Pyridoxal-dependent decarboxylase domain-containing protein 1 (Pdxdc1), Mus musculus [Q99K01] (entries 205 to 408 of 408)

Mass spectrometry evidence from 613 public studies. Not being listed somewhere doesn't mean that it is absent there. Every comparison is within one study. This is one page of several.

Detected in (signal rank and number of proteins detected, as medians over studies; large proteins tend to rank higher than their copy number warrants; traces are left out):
  peritoneal macrophages | rank 2400 of 6800 (1 study)
  cortico-hippocampal neurons | rank 1800 of 3800 (1 study)
  CGR8 cells | rank 2200 of 6000 (1 study)
  kidney tubules | rank 2300 of 6100 (2 studies, 1900 to 2700)
  gonadal adipose tissue | rank 2400 of 6400 (1 study)
  glomerulus | rank 1900 of 4200 (5 studies, 1700 to 3600)
  aorta | rank 2000 of 4400 (3 studies, 2000 to 2200)
  brain | rank 2300 of 5800 (32 studies, middle half 1800 to 2700)
  C2C12 myotubes | rank 1900 of 3800 (3 studies, 1600 to 2300)
  nucleus accumbens | rank 2200 of 5400 (1 study)
  microglia | rank 2400 of 6100 (8 studies, middle half 1900 to 2600)
  cerebellum | rank 2400 of 5700 (8 studies, middle half 1600 to 2500)
  neuroblastoma tumor | rank 2800 of 8200 (2 studies, 2500 to 3100)
  dentate gyrus | rank 2200 of 4700 (1 study)
  blastocyst | rank 2100 of 4400 (3 studies, 1400 to 2400)
  primary myoblasts | rank 2200 of 5000 (2 studies, 1800 to 2700)
  cortical GFP-negative cells | rank 1800 of 3200 (1 study)
  pancreatic cancer cells | rank 2700 of 7100 (1 study)
  blood basophils | rank 1900 of 3700 (1 study)
  liver endothelial cells | rank 2000 of 4100 (1 study)
  subcutaneous white adipose tissue | rank 2500 of 6100 (3 studies, 1800 to 2700)
  cerebral cortex | rank 2600 of 6500 (10 studies, middle half 2200 to 3000)
  peritoneal exudate cells | rank 2200 of 4700 (1 study)
  brain endothelial cells | rank 2300 of 4900 (4 studies, 1500 to 3700)
  preosteoclasts | rank 2400 of 5600 (1 study)
  AML cells | rank 2400 of 5600 (1 study)
  Y1 cells | rank 1900 of 3400 (1 study)
  brainstem | rank 2300 of 5000 (2 studies, 1500 to 3200)
  heart left ventricle | rank 2400 of 5000 (3 studies, 1300 to 2800)
  skin | rank 1800 of 2700 (3 studies, 680 to 2000)
  cytotoxic T cells | rank 2800 of 6600 (5 studies, 1800 to 3100)
  right ventricle | rank 2400 of 4900 (3 studies, 2400 to 3200)
  bone marrow | rank 3000 of 7600 (2 studies, 2900 to 3100)
  bone marrow inflammatory monocytes | rank 2800 of 6700 (1 study)
  olfactory bulb | rank 2400 of 4800 (2 studies, 1300 to 3500)
  lymph node T cells | rank 2900 of 7000 (1 study)
  Th17 cells | rank 2700 of 6000 (1 study)
  natural killer cells | rank 2400 of 4600 (2 studies, 2000 to 2700)
  femur | rank 2800 of 6200 (1 study)
  ventral tegmental area | rank 2000 of 3200 (1 study)
  hippocampus | rank 2500 of 5000 (27 studies, middle half 2100 to 2900)
  heart | rank 2500 of 4800 (14 studies, middle half 1700 to 2800)
  activated splenocytes | rank 2600 of 5000 (1 study)
  muscle stem cells | rank 2800 of 5900 (2 studies)
  frontal cortex | rank 2700 of 5400 (2 studies, 2100 to 3300)
  forearm bone | rank 3000 of 6400 (1 study)
  spinal cord macrophages | rank 3400 of 8400 (1 study)
  corpus callosum | rank 2700 of 5100 (2 studies, 2600 to 2700)
  pelvis | rank 2900 of 6100 (1 study)
  left ventricle | rank 2600 of 4900 (4 studies, 2300 to 3200)
  peritoneal mast cells | rank 2600 of 4700 (1 study)
  brown adipose tissue | rank 2600 of 4700 (7 studies, 1600 to 3200)
  primary neurons | rank 3700 of 9200 (1 study)
  fetal liver HSPCs | rank 2200 of 3300 (1 study)
  dentate gyrus granule cell layer | rank 2400 of 3700 (1 study)
  forebrain excitatory neurons | rank 2600 of 4700 (1 study)
  splenic red pulp macrophages | rank 3100 of 6400 (1 study)
  osteoclasts | rank 2300 of 3400 (1 study)
  bone marrow neutrophils | rank 2600 of 4100 (2 studies, 2400 to 2700)
  bone marrow monocytes | rank 2600 of 4100 (1 study)
  skeletal muscle | rank 3300 of 6500 (3 studies, 1900 to 3400)
  bone marrow pro/pre-B cells | rank 2600 of 4200 (1 study)
  striatum | rank 3100 of 5700 (7 studies, 1600 to 3500)
  soleus muscle | rank 2900 of 4800 (3 studies, 1900 to 3300)
  Hoxb8 progenitor cells | rank 2900 of 4800 (1 study)
  T-cell blasts | rank 2800 of 4100 (1 study)
  glomerular endothelial cells | rank 2800 of 4000 (1 study)
  CD4+ T cells | rank 3700 of 7100 (6 studies, 2700 to 4400)
  lung neutrophils | rank 2900 of 4200 (1 study)
  naive CD4+ T cells | rank 3000 of 4500 (1 study)
  T cells | rank 3700 of 6800 (2 studies, 3100 to 4200)
  blood myeloid cells | rank 3600 of 6000 (1 study)
  γδT17 cells | rank 3700 of 6100 (1 study)
  spleen B cells | rank 3700 of 5900 (2 studies, 3600 to 3700)
  mammary xenograft tumor (Homo sapiens with Mus musculus) | rank 4700 of 8100 (1 study)

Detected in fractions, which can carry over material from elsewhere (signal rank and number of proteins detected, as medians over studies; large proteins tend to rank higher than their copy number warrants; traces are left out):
  primary myoblasts, cytoplasm | rank 310 of 3800 (1 study)
  intestinal organoids, mitochondria | rank 260 of 2700 (1 study)
  embryonic fibroblasts, membranes | rank 650 of 3700 (1 study)
  small intestinal epithelial cells, cytosol | rank 850 of 4900 (1 study)
  GT1-7 cells, light organelle pellet | rank 790 of 3500 (1 study)
  C2C12 cells, cytoplasm | rank 1200 of 6900 (1 study)
  GT1-7 cells, mitochondria | rank 840 of 3400 (1 study)
  liver, extracellular matrix | rank 770 of 2800 (1 study)
  astrocytes, culture medium | rank 900 of 3400 (1 study)
  pancreas, soluble fraction | rank 990 of 4000 (1 study)
  liver, cytoplasm | rank 1400 of 6600 (1 study)
  MH-S cells, extracellular vesicles | rank 1100 of 4300 (1 study)
  bone marrow, cytoplasm | rank 1500 of 7300 (1 study)
  epiblast stem cells, chromatin | rank 1100 of 4000 (1 study)
  embryonic stem cells, nucleus | rank 1200 of 4200 (1 study)
  liver, nuclear extract | rank 1600 of 6500 (1 study)
  bone marrow, membranes | rank 1900 of 8500 (1 study)
  kidney, nuclear extract | rank 1800 of 7200 (1 study)
  cerebral cortex, cytosol | rank 2000 of 8200 (1 study)
  lung, nuclear extract | rank 2000 of 7400 (1 study)
  hippocampus, cytosol | rank 2100 of 7800 (1 study)

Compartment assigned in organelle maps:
  actin-binding proteins | cortical neurons
  cytoplasm | liver

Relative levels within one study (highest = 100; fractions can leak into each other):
  right atrium 100, left atrium 92, right ventricle 54, left ventricle 40
  late 2-cell embryo 100, 4-cell embryo 93, MII oocytes 84, late 1-cell embryo 83, down to blastocyst 28
  large intestine 100, stomach 24, small intestine 21, liver 11, down to heart 4
  dorsal root ganglion 100, paw skin 50, sciatic nerve 37, dorsal spinal cord 31
  fractions of neural stem cells: whole 100, cytosol 79, nucleus 46
  fractions of 4T1 cells: large extracellular vesicles 100, blebbisomes 62, small extracellular vesicles 57, 2800 g pellet 37, down to motile vesicles 14

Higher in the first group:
  secreted proteins in concentrated culture supernatant of mouse 9091 pancreatic cancer cells | trametinib plus nintedanib (3 days) vs untreated | 2.5× (n=3)
  secreted proteins in concentrated culture supernatant of mouse 9091 pancreatic cancer cells | trametinib plus nintedanib (7 days) vs untreated | 3.8× (n=3)
  primary B cells from mouse lymph nodes, activated in culture | LPS + IL-4 stimulation vs naive | 1.7× (n=3)
  primary B cells from mouse lymph nodes | activated vs naive | 2× (n=3)
  CD19+ B cells sorted from lymph nodes of adult C57BL/6 mice | LPS and IL-4 (24 h) vs naive | 1.6× (n=3)
  B cells purified from lymph nodes of adult C57BL/6 mice | anti-CD40 + IL-4 (40 h) vs naive | 2.5× (n=3)
  B cells purified from lymph nodes of adult C57BL/6 mice | anti-IgM (40 h) vs naive | 2× (n=3)
  B cells purified from lymph nodes of adult C57BL/6 mice | anti-IgM + anti-CD40 (40 h) vs naive | 2× (n=3)
  B cells purified from lymph nodes of adult C57BL/6 mice | anti-IgM + anti-CD40 + IL-4 (40 h) vs naive | 2.8× (n=3)
  B cells purified from lymph nodes of adult C57BL/6 mice | anti-IgM + IL-4 (40 h) vs naive | 2.9× (n=3)
  cultured mouse cells with wild-type ZNG1 | Beng50 vs untreated, wild-type cells | 1.8× (n=4)
  epididymal visceral white adipose tissue of mice | 4 weeks high-fat diet then 4 weeks chow vs 8 weeks regular chow | 2.6× (n=5)
  heart of young mice | cardiac-specific Cox10 knockout vs wild type | 1.6× (n=5)
  inguinal white adipose tissue of adult male C57BL/6J mice | high-fat diet-induced obesity vs chow-fed control | 1.5× (n=5)
  mini-gut organoids grown from mouse Lgr5+ intestinal stem cells in Matrigel | differentiated enterocyte-like state (Wnt inhibition with IWP-2) vs crypt-like state (Wnt stimulation with CHIR99021) | 1.7× (n=3)
  mini-gut organoids grown in Matrigel from mouse Lgr5+ intestinal stem cells | differentiated (Wnt inhibition, IWP-2) vs crypt-like (Wnt stimulation, CHIR99021) | 1.7× (n=3)
  liver of mice | HPRT1 DsiRNA lipid nanoparticles vs no lipid nanoparticles, wild type | 2× (n=3)
  cytoplasmic fraction of livers from 3-month-old C57BL/6 mice | hepatocyte-specific Atg7 knockout vs control | 2.2×
  cytoplasmic fraction of livers from 3-month-old C57BL/6 mice | hepatocyte Atg7 knockout with p62 S351A vs control | 1.9×
  liver of adult male CD2F1 mice | C26 tumour-bearing cachexia vs PBS control, both vehicle-treated | 1.6× (n=4)
  CD11b-positive microglia isolated from cerebrum of mice | APP NL-G-F knock-in vs wild type, 12 months old | 1.7× (n=3)
  oocyte-like cells (mini-oocytes) induced in culture from mouse embryonic stem cells vs fully grown oocytes collected from ovaries of mice | 4F mini-oocytes (day 21) vs in vivo fully grown oocytes | 2× (n=3)
  islets of Langerhans from young adult mice | beta-cell Atg7 knockout vs littermate control | 2.1× (n=3)
  in vitro polarised CD4+ T cells from spleen and lymph nodes of mice | HDAC1 knockout vs wild type, under classical Th2 polarisation | 1.4× (n=4)
  visceral white adipose tissue of adult male C57BL/6 mice | high-fat diet vs control diet | 1.5× (n=6)

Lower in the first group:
  blastocysts from C57BL/6J female x PWK/PhJ male mice, cultured in vitro from 8-cell embryos vs full-grown oocytes of C57BL/6J female mice | blastocyst vs full-grown oocyte | 16× (n=2)
  isolated colonic epithelial cells of mice | epithelial Dhps deletion vs floxed control, both infected with Citrobacter rodentium | 1.8× (n=3)
  mouse E14Tg2a embryonic stem cells | serum/LIF steady state vs 2iL ground state | 1.7× (n=3)
  liver of C57BL/6J mice | 4 weeks vs 1 week of age | 1.6× (n=10)
  cytoplasmic fraction of livers from 3-month-old C57BL/6 mice | p62 T352A knock-in vs p62 wild type, both with hepatocyte Atg7 knockout | 1.5×
  purified monocytic myeloid-derived suppressor cells differentiated ex vivo from bone marrow of C57BL/6 mice vs ex vivo differentiated bone marrow-derived myeloid cells of C57BL/6 mice cultured in B16F0-MCSF conditioned medium | monocytic MDSC vs TAM | 3.4× (n=3)
  mouse oocytes and preimplantation embryos | morula vs 8-cell embryo | 1.6× (n=3)
  mouse NIH-3T3 fibroblasts | valinomycin vs vehicle | 1.8× (n=3)

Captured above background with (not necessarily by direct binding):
  streptavidin pull-downs of biotinylated proteins from cortex of adult mice with astrocyte-specific AAV expression | astrocyte TurboID pull-down vs tdTomato control pull-down, both PBS-injected | 2.7× (n=3)
  streptavidin pull-downs of biotinylated proteins from cortex of adult mice with astrocyte-specific AAV expression | astrocyte TurboID pull-down vs tdTomato control pull-down, both LPS-injected | 4.5× (n=3)
  streptavidin pull-downs of V5-FZD4-BioID from mouse bEnd.3 brain endothelial cells vs streptavidin pull-downs of GFP-BioID from mouse bEnd.3 brain endothelial cells | FZD4-BioID pull-down vs GFP-BioID pull-down | 5× (n=2)
  immunoprecipitates from brain hemispheres of newborn (P0) mice | anti-MYT1L pull-down vs IgG control, in wild-type mice | quantified only in WT MYT1L IP (n=3)
  immunoprecipitates from brain hemispheres of newborn (P0) mice | anti-MYT1L pull-down vs IgG control, in heterozygous Myt1l mutant mice | quantified only in HET MYT1L IP (n=3)
  streptavidin pull-downs from mouse cells expressing ectromelia virus C15 protein constructs | C15-TurboID proximity labeling vs 802-TurboID control | 2.6× (n=5)
  streptavidin pull-downs from mouse MuTuDC dendritic cells expressing TurboID-IRAP | biotin added vs no biotin, after yeast cell uptake | quantified only in with biotin (n=4)

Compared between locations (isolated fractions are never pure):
  extracellular vesicles from mouse 4T1 breast cancer cells | MoVes vs small EVs | 3.7× lower (n=3)
  extracellular vesicles from mouse 4T1 breast cancer cells | MoVes vs large EVs | 8.3× lower (n=3)
  Mus musculus | isolated brain endothelial cells vs full brain tissue | 1.8× lower (n=4)
  Mus musculus | secretory progenitors and deep crypt secretory cells vs stem cells | 3.1× higher (n=3)
  Mus musculus | tuft cells vs secretory progenitors and deep crypt secretory cells | 3.8× lower (n=3)
  Mus musculus | dentate gyrus granule cells vs CA pyramidal cells | 1.8× lower (n=2)
  Mus musculus | distal vs proximal colon epithelium | 2.4× lower (n=4)
  Mus musculus | dorsal spinal cord vs dorsal root ganglia | 3.2× lower (n=6)
  Mus musculus | kidney vs brain | 1.4× higher (n=2)
  Mus musculus | kidney vs brain | 1.6× higher (n=2)
  heart tissue of mice | left atrium vs left ventricle | 2× higher (n=3)
  Mus musculus | Lgr5-high cells vs Lgr5-low cells | 1.5× lower (n=12)
  Mus musculus | liver vs brain | 1.4× higher (n=2)
  Mus musculus nuclear extract | lung vs liver, ZT10 | 1.6× lower (n=3)
  mouse neural stem cells | nucleus vs whole cell input | 2.1× lower (n=4)
  mouse neural stem cells | nucleus vs cytosol | 1.7× lower (n=4)
  Mus musculus | podocytes vs endothelial cells | 1.7× higher (n=5)
  Mus musculus | outer nuclear layer vs photoreceptor segments, in control mice | 2× higher (n=6)
  heart tissue of mice | right atrium vs right ventricle | 1.8× higher (n=3)

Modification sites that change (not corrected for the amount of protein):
  S30 phosphorylation (Q99K01): mouse NIH3T3 cell clones stably expressing human Erk1 | day 3 vs day 1 after plating, wild-type Erk1 | 2.8× lower (n=3)
  S387 phosphorylation (Q99K01): quiescent primary lung fibroblasts from mice, grown to confluence in culture | 450 mOsm/l medium vs 350 mOsm/l control, both at 37 °C | 1.4× lower (n=2)
  S4 phosphorylation (Q99K01): ULK1/ULK2 double knockout mouse embryonic fibroblasts | human ULK1 re-expression vs vector control, both starved in HBSS | 24× higher (n=5)
  S721 phosphorylation (Q99K01): mouse embryonic stem cells (E14TG2a) differentiated towards epiblast-like cells | 72 h of epiblast-like cell induction vs untreated | 2.1× lower (n=4)
  S721 phosphorylation (UID144155): mouse IB10 embryonic stem cells | 0.1 Gy X-rays vs unirradiated, 0.5 h after irradiation | 1.6× higher (n=6)
  S722 phosphorylation (Q99K01): mouse embryonic stem cells (E14TG2a) differentiated towards epiblast-like cells | 72 h of epiblast-like cell induction vs untreated | 2.2× lower (n=4)
  S748 phosphorylation (Q99K01): mouse 3T3-L1 adipocytes differentiated in culture | insulin (100 nM, 10 min) vs no insulin, in control cells | 2.3× higher (n=6)
  S748 phosphorylation (Q99K01): mouse 3T3-L1 adipocytes differentiated in culture | TNF vs untreated, both unstimulated | 2.4× higher (n=4)
  S748 phosphorylation (Q99K01): mouse Ba/F3 cells expressing FLT3-ITD with the insertion in the juxtamembrane domain | quizartinib (24 h) vs untreated | 2.4× lower (n=4)
  S748 phosphorylation (Q99K01): mouse NIH3T3 cell clones stably expressing human Erk1 | day 3 vs day 1 after plating, wild-type Erk1 | 4.7× lower (n=3)
  S748 phosphorylation (Q99K01): mouse NIH3T3 cell clones stably expressing human Erk1 | day 3 vs day 1 after plating, Erk1 R84S | 2.1× lower (n=3)
  T684 phosphorylation (Q99K01): Erk1-knockout, Erk2-null mouse embryonic stem cells expressing analogue-sensitive Erk2 Q103A and inducible cRAF-ErT2 | 4OHT induction of cRAF-ErT2 (2 h) vs non-induced, both with DMSO | 1.3× higher (n=3)
  T684 phosphorylation (Q99K01): cultured hippocampal neurons from mouse embryos (DIV21) | high KCl (56 mM, 5 min) vs low KCl (5.6 mM, 5 min) | 1.6× lower (n=4)
  T687 phosphorylation (Q99K01): 3T3-L1 adipocytes differentiated in culture from fibroblasts | insulin stimulation vs no insulin, both untreated | 1.6× higher (n=4)
  T687 phosphorylation (Q99K01): mouse Ba/F3 pro-B cells expressing JAK2 | ruxolitinib and EPO vs EPO alone, wild-type JAK2 | 2× lower (n=4)
  T687 phosphorylation (Q99K01): mouse embryonic stem cells (E14TG2a) differentiated towards epiblast-like cells | 5 min of epiblast-like cell induction vs untreated | 4.4× higher (n=4)
  T687 phosphorylation (Q99K01): mouse embryonic stem cells (E14TG2a) differentiated towards epiblast-like cells | 30 min of epiblast-like cell induction vs untreated | 4.4× higher (n=4)
  T687 phosphorylation (Q99K01): mouse embryonic stem cells (E14TG2a) differentiated towards epiblast-like cells | 1 h of epiblast-like cell induction vs untreated | 4.9× higher (n=4)
  T687 phosphorylation (Q99K01): mouse embryonic stem cells (E14TG2a) differentiated towards epiblast-like cells | 72 h of epiblast-like cell induction vs untreated | 2.4× higher (n=4)
  T687 phosphorylation (Q99K01): liver of mice | long-acting glucagon analogue vs vehicle, chow diet | 2.3× lower (n=4)
  T687 phosphorylation (Q99K01): quiescent primary lung fibroblasts from mice, grown to confluence in culture | 32 °C vs 37 °C, both in 350 mOsm/l medium | 1.3× higher (n=2)
  T687 phosphorylation (Q99K01): mouse NIH3T3 cell clones stably expressing human Erk1 | day 3 vs day 1 after plating, Erk1 R84H | 2.2× lower (n=3)
  T687 phosphorylation (Q99K01): mouse NIH3T3 cell clones stably expressing human Erk1 | BVD-523 vs no inhibitor, Erk1 R84S, day 3 | 2× lower (n=3)
  T691 phosphorylation (Q99K01): 3T3-L1 adipocytes differentiated in culture from fibroblasts | BCNU and auranofin (2 h) vs untreated, both stimulated with insulin | 1.5× higher (n=4)
  T691 phosphorylation (Q99K01): 3T3-L1 adipocytes differentiated in culture from fibroblasts | insulin stimulation vs no insulin, both untreated | 2.3× higher (n=4)
  T691 phosphorylation (Q99K01): mouse 3T3-L1 adipocytes differentiated in culture | insulin (100 nM, 10 min) vs no insulin, in control cells | 2.3× higher (n=6)
  T691 phosphorylation (Q99K01): mouse 3T3-L1 adipocytes differentiated in culture | insulin (100 nM, 10 min) vs no insulin, in dexamethasone-treated cells | 3.4× higher (n=4)
  T691 phosphorylation (Q99K01): mouse 3T3-L1 adipocytes differentiated in culture | insulin (100 nM, 10 min) vs no insulin, in MPQ-treated cells | 2.3× higher (n=4)
  T691 phosphorylation (Q99K01): mouse 3T3-L1 adipocytes differentiated in culture | chronic insulin vs untreated, both insulin-stimulated | 3.8× lower (n=4)
  T691 phosphorylation (Q99K01): mouse 3T3-L1 adipocytes differentiated in culture | antimycin A vs untreated, both insulin-stimulated | 2× lower (n=4)
  T691 phosphorylation (Q99K01): mouse Ba/F3 pro-B cells expressing JAK2 | ruxolitinib and EPO vs EPO alone, wild-type JAK2 | 2.6× lower (n=4)
  T691 phosphorylation (Q99K01): mouse Ba/F3 pro-B cells expressing JAK2 V617F | Ybx1 shRNA knockdown vs non-targeting shRNA | 1.5× higher (n=4)
  T691 phosphorylation (Q99K01): mouse embryonic stem cells (E14TG2a) differentiated towards epiblast-like cells | 5 min of epiblast-like cell induction vs untreated | 4.7× higher (n=4)
  T691 phosphorylation (Q99K01): mouse embryonic stem cells (E14TG2a) differentiated towards epiblast-like cells | 30 min of epiblast-like cell induction vs untreated | 4.7× higher (n=4)
  T691 phosphorylation (Q99K01): mouse embryonic stem cells (E14TG2a) differentiated towards epiblast-like cells | 1 h of epiblast-like cell induction vs untreated | 5.1× higher (n=4)
  T691 phosphorylation (Q99K01): mouse embryonic stem cells (E14TG2a) differentiated towards epiblast-like cells | 72 h of epiblast-like cell induction vs untreated | 2.3× higher (n=4)
  T691 phosphorylation (Q99K01): Erk1-knockout, Erk2-null mouse embryonic stem cells expressing analogue-sensitive Erk2 Q103A and inducible cRAF-ErT2 | 4OHT induction of cRAF-ErT2 (2 h) vs non-induced, both with DMSO | 1.6× higher (n=3)
  T691 phosphorylation (Q99K01): Erk1-knockout, Erk2-null mouse embryonic stem cells expressing analogue-sensitive Erk2 Q103A and inducible cRAF-ErT2 | 1-NM-PP1 vs DMSO pretreatment, both with 4OHT induction | 1.4× lower (n=3)
  T691 phosphorylation (Q99K01): cultured hippocampal neurons from mouse embryos (DIV21) | high KCl (56 mM, 5 min) vs low KCl (5.6 mM, 5 min) | 1.5× lower (n=4)
  T720 phosphorylation (Q99K01): mouse Ba/F3 pro-B cells expressing JAK2 | JAK2 V617F vs wild-type JAK2, both untreated | quantified only in V617F untreated (n=4)